Title: Tranexamic acid

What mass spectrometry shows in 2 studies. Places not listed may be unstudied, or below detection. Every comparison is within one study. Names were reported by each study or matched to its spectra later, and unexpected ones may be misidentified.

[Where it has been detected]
• blood plasma (Homo sapiens)  1 study
• small intestine lumen (microbial community with Homo sapiens)  1 study
• stool (microbial community with Homo sapiens)  1 study